## Cavia porcellus Uncharacterized protein (MYL2) [H0VHI4]

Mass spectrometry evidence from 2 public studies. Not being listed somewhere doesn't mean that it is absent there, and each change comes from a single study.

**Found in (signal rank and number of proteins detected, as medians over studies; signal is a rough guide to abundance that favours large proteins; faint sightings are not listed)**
  sclera	rank 490 of 6100 (1 study)
  choroid	rank 3000 of 6700 (1 study)

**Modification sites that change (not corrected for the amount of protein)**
  S15 phosphorylation (XP_003463030.3): aortic constriction plus isoproterenol heart failure vs sham control, in left ventricle free wall of guinea pig hearts: 1.6-fold lower (n=4)